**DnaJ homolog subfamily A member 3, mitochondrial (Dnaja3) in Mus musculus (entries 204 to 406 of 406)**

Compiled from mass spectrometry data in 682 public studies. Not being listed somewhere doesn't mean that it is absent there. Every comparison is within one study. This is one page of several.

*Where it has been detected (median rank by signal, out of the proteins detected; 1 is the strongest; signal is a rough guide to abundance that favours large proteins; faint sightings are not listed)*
- sciatic nerve; no. 2700 of 6700 (4 studies, 1900 to 3100)
- Hoxb8-derived macrophages; no. 2300 of 5100 (2 studies, 1900 to 2700)
- activated T cells; no. 1600 of 2300 (1 study)
- primary myoblasts; no. 2300 of 5000 (2 studies, 1600 to 3100)
- B16-F10 cells; no. 2800 of 7400 (1 study)
- neuroblastoma tumor; no. 3000 of 8200 (2 studies, 2700 to 3200)
- pancreatic cancer organoids; no. 2400 of 5100 (1 study)
- bone marrow-derived macrophages; no. 2600 of 6200 (8 studies, middle half 2300 to 2900)
- cytotoxic T cells; no. 2700 of 6600 (5 studies, 2200 to 3300)
- neural stem cells; no. 2600 of 6000 (2 studies, 1800 to 3400)
- nucleus pulposus; no. 2200 of 4300 (1 study)
- E0771 cells; no. 2600 of 6000 (1 study)
- neural retina; no. 2700 of 6200 (2 studies, 2500 to 2800)
- iKras PDAC cells; no. 2400 of 5100 (1 study)
- primary neurons; no. 3200 of 9200 (1 study)
- epididymal white adipose tissue; no. 2500 of 5500 (4 studies, 1700 to 3000)
- Paneth cells; no. 2300 of 4600 (1 study)
- gastruloids; no. 2400 of 5000 (1 study)
- microglia; no. 2700 of 6100 (8 studies, middle half 2300 to 3500)
- sublingual gland; no. 2200 of 3900 (1 study)
- inhibitory forebrain neurons; no. 2100 of 3800 (1 study)
- liver endothelial cells; no. 2200 of 4100 (1 study)
- dentate gyrus granule cell layer; no. 2100 of 3700 (1 study)
- midbrain; no. 2500 of 5100 (1 study)
- tenocytes; no. 2800 of 6200 (1 study)
- astrocytes; no. 2900 of 6800 (2 studies, 2100 to 3800)
- preMegE bone marrow progenitors; no. 2300 of 4200 (1 study)
- skin fibroblasts; no. 2600 of 5400 (1 study)
- 3T3-L1 adipocytes; no. 2000 of 3000 (1 study)
- ML-1 cells; no. 3100 of 7000 (1 study)
- spinal cord; no. 2100 of 3400 (4 studies, 1800 to 2200)
- cecum; no. 2400 of 4200 (1 study)
- pelvis; no. 2900 of 6100 (1 study)
- T-cell blasts; no. 2400 of 4100 (1 study)
- circle of Willis; no. 2300 of 4000 (1 study)
- cortical thymic epithelial cells; no. 2000 of 2900 (1 study)
- cultured microglia; no. 3100 of 7000 (1 study)
- alveolar macrophages; no. 2400 of 4000 (1 study)
- round spermatids; no. 2900 of 6100 (2 studies, 2800 to 3100)
- Paneth cells (Mus musculus with Salmonella enterica); no. 2600 of 4600 (1 study)
- natural killer cells; no. 2600 of 4600 (2 studies, 2400 to 2700)
- preosteoclasts; no. 2800 of 5600 (1 study)
- pericytes; no. 2700 of 5000 (1 study)
- cortical cultures (Mus musculus with Human alphaherpesvirus 1); no. 2500 of 4100 (1 study)
- cardiac outflow tract; no. 3100 of 6200 (1 study)
- olfactory bulb; no. 2400 of 3600 (3 studies, 1900 to 2400)
- cortex; no. 2900 of 5400 (2 studies, 2100 to 3700)
- peritoneal exudate cells; no. 2700 of 4700 (1 study)
- cortical cultures; no. 2600 of 4200 (1 study)
- cortico-hippocampal neurons; no. 2500 of 4000 (1 study)
- cultured hippocampal neurons; no. 2700 of 4400 (1 study)
- forearm bone; no. 3300 of 6400 (1 study)
- head; no. 3100 of 5800 (1 study)
- testis; no. 3400 of 6600 (6 studies, 1200 to 4500)
- femur; no. 3300 of 6200 (1 study)
- γδT17 cells; no. 3300 of 6100 (1 study)
- retina; no. 2900 of 4800 (7 studies, 2200 to 3500)
- spinal cord macrophages; no. 3900 of 8400 (1 study)
- activated splenocytes; no. 3100 of 5000 (1 study)
- hippocampal graft (Homo sapiens with Mus musculus); no. 3800 of 7600 (1 study)
- bone marrow pro/pre-B cells; no. 2800 of 4200 (1 study)
- calvarial osteoblasts; no. 3100 of 4800 (1 study)
- Th2 cells; no. 3800 of 7200 (2 studies, 3500 to 4200)
- cortical neurons (Mus musculus with West Nile virus); no. 3200 of 4800 (1 study)
- N9 microglia; no. 3900 of 6300 (1 study)
- embryo head; no. 4800 of 7400 (1 study)

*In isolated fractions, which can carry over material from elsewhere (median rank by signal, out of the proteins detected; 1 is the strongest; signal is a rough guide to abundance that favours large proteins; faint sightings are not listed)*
- brown adipocytes, mitochondria; no. 300 of 3200 (1 study)
- mesothelial cells, membranes; no. 500 of 6000 (1 study)
- heart, mitochondria; no. 240 of 1100 (4 studies, 170 to 300)
- brown adipose tissue, mitochondria; no. 260 of 1100 (6 studies, 220 to 350)
- heart left ventricle, soluble fraction; no. 500 of 3800 (1 study)
- kidney, extracted fraction; no. 390 of 2300 (1 study)
- small intestinal epithelial cells, membranes; no. 650 of 6400 (1 study)
- skeletal muscle, mitochondria; no. 270 of 1000 (1 study)
- heart, decellularized extracellular matrix; no. 440 of 2600 (1 study)
- prefrontal cortex, synaptic membranes; no. 480 of 3100 (1 study)
- kidney, mitochondria; no. 350 of 1600 (1 study)
- heart, membranes; no. 560 of 3800 (2 studies, 380 to 730)
- skeletal muscle, insoluble fraction; no. 390 of 1800 (1 study)
- liver, mitochondria; no. 400 of 1800 (4 studies, 290 to 440)
- kidney tubular epithelial cells, mitochondria; no. 360 of 1400 (1 study)
- hippocampus, synaptic membranes; no. 560 of 2900 (1 study)
- B16-F10 cells, protein aggregates; no. 390 of 1400 (1 study)
- GT1-7 cells, light organelle pellet; no. 630 of 3500 (1 study)
- striatum, synaptic membranes; no. 650 of 3000 (1 study)
- GT1-7 cells, mitochondria; no. 720 of 3400 (1 study)
- kidney, nuclear extract; no. 1100 of 7200 (1 study)
- brain, mitochondria; no. 680 of 2700 (2 studies, 670 to 690)
- cerebellum, synaptic membranes; no. 730 of 3000 (1 study)
- hepatic stellate cells, membranes; no. 840 of 3900 (1 study)
- hippocampus, synaptosomes; no. 980 of 4900 (4 studies, 880 to 1500)
- intestinal organoids, mitochondria; no. 740 of 2700 (1 study)
- liver, nuclear extract; no. 1200 of 6500 (1 study)
- spinal cord, insoluble fraction; no. 920 of 3800 (1 study)
- liver, cytoplasm; no. 1200 of 6600 (1 study)
- embryonic stem cells, nucleus; no. 1300 of 6700 (1 study)
- synaptosomes; no. 880 of 3000 (1 study)
- brain, membranes; no. 1100 of 4200 (2 studies, 1000 to 1100)
- cerebral cortex, synaptosomes; no. 1400 of 6400 (2 studies, 980 to 1900)
- brain endothelial cells, extracellular vesicles; no. 1300 of 4900 (1 study)
- bone marrow, membranes; no. 1700 of 8500 (1 study)
- cerebral cortex, synaptoneurosomes; no. 1800 of 8600 (1 study)
- pluripotent stem cells, chromatin; no. 1600 of 5600 (1 study)
- striatum, synaptosomes; no. 2000 of 7800 (1 study)

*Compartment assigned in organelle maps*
- mitochondrion; cortical neurons, liver, E14TG2a cells, RAW264.7 cells

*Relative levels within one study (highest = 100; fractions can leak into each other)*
- liver mitochondria 100, brown adipose tissue mitochondria 8, heart mitochondria 7, kidney mitochondria 2
- left ventricle 100, right ventricle 92, left atrium 35, right atrium 28
- kidney 100, lung 38, spleen 13, thymus 6
- skeletal muscle 100, muscle-tendon junction 74, tendon 36
- BV-2 cells 100, cultured microglia 45, microglia 22
- kidney 100, liver 90, brain 55
- heart 100, kidney 66, liver 62, skeletal muscle 40, down to bone marrow 12
- fractions of neural stem cells: nucleus 100, whole 62, cytosol 34
- fractions of 4T1 cells: blebbisomes 100, motile vesicles 62, 2800 g pellet 40, large extracellular vesicles 11, down to small extracellular vesicles 1

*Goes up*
- brain of C57BL/6J mice | 4 weeks vs 1 week of age | 1.6× (n=9)
- crude mitochondrial fraction from brown adipose tissue of adult mice | cold (6 °C) for 3 days vs thermoneutrality (30 °C) | 1.9× (n=3)
- crude mitochondrial fraction from brown adipose tissue of adult mice | cold (6 °C) for 7 days vs thermoneutrality (30 °C) | 1.7× (n=3)
- brown adipose tissue of mice | 12 weeks high-fat diet vs chow diet, in wild type | 1.4× (n=4)
- primary CD4+ T cells from mice transduced with an empty vector | CD3/CD28 activation for 24 h vs non-stimulated, empty vector | 1.7× (n=4)
- primary CD4+ T cells from mice transduced with an empty vector | CD3/CD28 activation for 48 h vs non-stimulated, empty vector | 1.9× (n=4)
- mouse embryonic fibroblasts and early iPSC colonies during reprogramming with Yamanaka factors | CYLD-deficient vs wild-type, day 3 of reprogramming | 1.5× (n=3)
- mouse embryonic fibroblasts and early iPSC colonies during reprogramming with Yamanaka factors | CYLD-deficient vs wild-type, day 4 of reprogramming | 1.7× (n=3)
- mouse embryonic fibroblasts and early iPSC colonies during reprogramming with Yamanaka factors | day 3 vs day 0 of reprogramming, wild-type | 1.7× (n=3)
- mouse embryonic fibroblasts and early iPSC colonies during reprogramming with Yamanaka factors | day 3 vs day 0 of reprogramming, CYLD-deficient | 1.7× (n=3)
- immortalized mouse embryonic fibroblasts | Clpp knockout vs control, both with non-targeting siRNA | 1.8× (n=3)
- immortalized mouse embryonic fibroblasts | Clpp knockout plus Lonp1 knockdown vs control | 2.7× (n=3)
- immortalized mouse embryonic fibroblasts | Lonp1 siRNA knockdown vs non-targeting siRNA, both in Clpp knockout cells | 1.5× (n=3)
- mouse embryonic fibroblasts | CLPP siRNA vs non-targeting control siRNA | 1.8× (n=4)
- gastrocnemius muscle of adult male mice | COX10 knockout vs wild type | 1.9× (n=3)
- heart mitochondria isolated from 17-week-old mice | Clpp knockout vs wild type | 2.5× (n=3)
- ultrapure mitochondria isolated from hearts of 11-week-old mice | Ssbp1 knockout vs control | 1.6× (n=5)
- ultrapure mitochondria isolated from hearts of 17-week-old mice | Ssbp1 knockout vs control | 1.6× (n=5)
- heart of young mice | cardiac-specific Cox10 knockout vs wild type | 1.3× (n=5)
- Percoll-purified mitochondria from hearts of mice | Polrmt knockout vs control | 1.8× (n=9)
- Percoll-purified mitochondria from hearts of mice | Tfam knockout vs control | 1.7× (n=2)
- Percoll-purified mitochondria from hearts of mice | Twnk knockout vs control | 1.5× (n=3)
- kidney of C57BL/6J mice | 4 weeks vs 1 week of age | 2.3× (n=10)
- Slc33a1 knockout KPK mouse lung cancer cells | Slc33a1 knockout with empty vector vs Slc33a1 cDNA add-back | 1.4× (n=3)
- liver of mice | liver-specific Lonp1 knockout vs wild type | 4.7× (n=3)
- naive CD4+ T cells purified from spleens of mice | 24 h activation with anti-CD3/CD28 vs resting, young mice | 1.7× (n=3)
- mouse NIH-3T3 fibroblasts | valinomycin with oleic acid vs valinomycin alone | quantified only in Valinomycin + oleic acid (n=3)
- oocytes isolated from mouse ovaries | postnatal day 15 vs day 10 | 1.6× (n=6)
- primary hepatocytes isolated from liver of adult male C57BL/6NTac mice and 2D-cultured vs liver of adult male C57BL/6NTac mice | 24 h 2D culture of primary hepatocytes vs whole liver | 2.3× (n=8)
- YFP-high sorted Purkinje neurons of mice | Mfn2 knockout vs control, at 8 weeks | 1.9× (n=3)
- sorted male germ cells from mouse testis | zygotene vs leptotene spermatocytes | 1.7× (n=3)
- subcutaneous white adipose tissue of male C57BL/6J mice | cold (5 °C) vs thermoneutral (30 °C), 3 weeks | 3.7× (n=5)
- white adipose tissue of mice | 5% protein vs 20% protein diet, both high-carbohydrate, wild type | 2.7× (n=4)

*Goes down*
- 3T3-L1 adipocytes differentiated in culture | Lactobacillus reuteri lysate vs untreated, day 8 of differentiation | 1.5× (n=4)
- B cells purified from lymph nodes of adult C57BL/6 mice | anti-CD40 + IL-4 (40 h) vs naive | 1.6× (n=3)
- blastocysts from C57BL/6J female x PWK/PhJ male mice, cultured in vitro from 8-cell embryos vs full-grown oocytes of C57BL/6J female mice | blastocyst vs full-grown oocyte | 1.5× (n=2)
- sorted CD45-intermediate B220-intermediate IgM-negative pro- and pre-B cell precursors from bone marrow of mice | leukemia with heterozygous mutant IL7R vs control pro/pre-B cells | 1.6× (n=3)
- isolated colonic epithelial cells of mice | Citrobacter rodentium infection (14 days) vs uninfected, in epithelial Dhps-deleted mice | 2× (n=3)
- in vitro activated cytotoxic T lymphocytes from mouse, maintained in IL-2 | Usp30 knockout vs wild type, IL-2 maintained | 2.5× (n=4)
- in vitro activated cytotoxic T lymphocytes from mouse, maintained in IL-2 | Usp30 knockout vs wild type, both restimulated with anti-CD3 for 4.5 h | 2.4× (n=4)
- in vitro activated cytotoxic T lymphocytes from mouse, maintained in IL-2 | Usp30 knockout vs wild type, both restimulated with anti-CD3 for 4.5 h plus cycloheximide | 2.7× (n=4)
- mouse E14Tg2a embryonic stem cells | serum/LIF steady state vs 2iL ground state | 1.5× (n=3)
- hearts of 26-day-old Bud23 fl/fl mice | Bud23 knockout (Mck-Cre) vs Cre-negative littermate control | 1.6× (n=3)
- hearts of mice | AAV wild-type Rbm20 vs PBS, in wild-type mice | 1.4× (n=4)
- NP-40 soluble fraction of left ventricles of 14-17 week old mice | Rbm20 R636Q knock-in vs wild type | 1.4× (n=6)
- immortalized bone-marrow-derived macrophages from mice | Pam3CSK4 (100 ng/mL, 6 h) vs untreated | 1.7× (n=3)
- immortalized bone-marrow-derived macrophages from mice | Pam3CSK4 priming then transfected lipid IVa vs untreated | 2.5× (n=3)
- kidney of adult mice | unilateral ureteral obstruction vs sham operation | 16× (n=5)
- mitochondria isolated from liver of adult C3H/HeJ mice | DEN-induced tumor vs nontumor tissue of DEN-treated mice | 1.6× (n=9)
- liver of Ldlr-deficient mice | high-fat diet vs regular chow diet, 6 months | 1.5× (n=6)
- cytoplasmic fraction of livers from 3-month-old C57BL/6 mice | hepatocyte-specific Atg7 knockout vs control | 1.5×
- lung tissue of mice | bleomycin vs saline, in Vcan heterozygous mice | 1.6× (n=3)
- quiescent primary lung fibroblasts from mice, grown to confluence in culture | 450 mOsm/l medium vs 350 mOsm/l control, both at 37 °C | 1.4× (n=2)
- mouse NIH-3T3 fibroblasts | valinomycin vs vehicle | quantified only in DMSO control (n=3)
- oocytes isolated from mouse ovaries | postnatal day 5 vs day 2 | 1.7× (n=6)
- phagosomes isolated from RAW264.7 mouse macrophages | IFN-γ activation vs resting | 2.9× (n=3)
- right ventricle of mice | Pkp2 conditional knockout vs control | 1.4× (n=5)
- laser-microdissected type I fibers of soleus and tibialis anterior muscle from mice | homozygous R349P desmin knock-in vs wild type, type I fibers | 2.1× (n=3)

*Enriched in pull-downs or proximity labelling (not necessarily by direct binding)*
- APEX2 proximity-labelling streptavidin pull-downs from mouse C2C12 myoblasts | Twinkle-APEX2 vs empty vector | quantified only in Twinkle-APEX2 (n=3)
- APEX2 proximity-labelling streptavidin pull-downs from mouse C2C12 myoblasts | Twinkle-K320E-APEX2 vs empty vector | quantified only in K320E-APEX2 (n=3)
- affinity pull-downs from cultured mouse cells | wild-type bait pull-down vs control pull-down | 21× (n=3)
- affinity pull-downs from cultured mouse cells | TUBA4A pull-down vs GFP alone | quantified only in TUBA4A bait (n=8)
- anti-FLAG pull-downs from Eif4a2-knockout mouse embryonic stem cells | FLAG-Eif4a2 isoform 1 pull-down vs empty FLAG vector | 2.7× (n=3)
- GST pull-downs from nuclear extracts of livers of adult male C57BL/6N mice | GST-Zfp697 pull-down vs GST alone | quantified only in GST-Zfp697 (n=3)
- antibody-guided proximity-labeling pull-downs from mouse RAW264.7 macrophage cells | SSBP1 antibody vs PABPC1 antibody | 3.6× (n=3)
- streptavidin pull-downs of biotinylated proteins from mouse RAW264.7 macrophage cells expressing TurboID | TurboID-TTP pull-down vs TurboID alone, both after epoxomicin for 4 h | 2.1× (n=3)
- Cplx4 peptide affinity purifications from detergent extracts of adult mouse retina | wild-type Cplx4 peptide pull-down vs SNARE-binding-deficient mutant Cplx4 peptide pull-down | 2.2× (n=6, technical repeats)

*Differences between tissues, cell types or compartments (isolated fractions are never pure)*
- extracellular vesicles from mouse 4T1 breast cancer cells | MoVes vs small EVs | 70× higher (n=3)
- extracellular vesicles from mouse 4T1 breast cancer cells | MoVes vs large EVs | 4.9× higher (n=3)
- Mus musculus | GFP-positive interneurons vs GFP-negative cells, both sham | 1.8× higher (n=6)
- Mus musculus mitochondria | kidney vs liver | 41× lower (n=5)
- Mus musculus | kidney vs brain | 2.2× higher (n=2)
- Mus musculus | kidney vs brain | 1.8× higher (n=2)
- heart tissue of mice | left atrium vs left ventricle | 2.9× lower (n=3)
- Mus musculus mitochondria | liver vs heart | 15× higher (n=5)
- Mus musculus | liver vs brain | 1.9× higher (n=2)
- Mus musculus | liver vs brain | 1.6× higher (n=2)
- Mus musculus | lung vs kidney | 3× lower (n=3)
- Mus musculus nuclear extract | lung vs liver, ZT7 | 3.4× lower (n=3)
- Mus musculus nuclear extract | lung vs liver, ZT10 | 5.2× lower (n=3)
- mouse neural stem cells | nucleus vs whole cell input | 1.6× higher (n=4)
- mouse neural stem cells | nucleus vs cytosol | 2.7× higher (n=4)
- Mus musculus | preCFU-E vs preMegE, both wild type | 1.6× higher (n=3)
- heart tissue of mice | right atrium vs right ventricle | 3.3× lower (n=3)
- soleus muscle of mice, dissected into parts | tendon vs central muscle | 2.8× lower (n=4)
- soleus muscle of mice, dissected into parts | tendon vs muscle-tendon junction | 2.1× lower (n=4)
- Mus musculus | thymus vs spleen | 2.3× lower (n=3)

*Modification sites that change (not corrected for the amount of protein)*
- S398 phosphorylation (Q99M87): quiescent primary lung fibroblasts from mice, grown to confluence in culture | 450 mOsm/l medium vs 350 mOsm/l control, both at 37 °C | 1.4× lower (n=2)
- S398 phosphorylation (Q99M87): quiescent primary lung fibroblasts from mice, grown to confluence in culture | 32 °C vs 37 °C, both in 350 mOsm/l medium | 1.3× lower (n=2)